Rattus norvegicus Cybrd1 (Plasma membrane ascorbate-dependent reductase CYBRD1)

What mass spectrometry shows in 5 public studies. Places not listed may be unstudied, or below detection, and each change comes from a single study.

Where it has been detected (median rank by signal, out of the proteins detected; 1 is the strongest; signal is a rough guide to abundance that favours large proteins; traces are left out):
* lung; rank 1300 of 5100 (1 study)
* spinal cord; rank 1900 of 4600 (2 studies, 1100 to 2600)
* bone marrow mesenchymal stromal cells; rank 4000 of 7300 (1 study)

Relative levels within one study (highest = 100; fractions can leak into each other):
* lung 100

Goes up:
* NHE6 knockout vs wild type, in hippocampus of 8.5-month-old male rats: 2× (n=7)

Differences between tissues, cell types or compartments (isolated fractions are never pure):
* lung vs kidney, in Rattus norvegicus: quantified only in lung (n=4)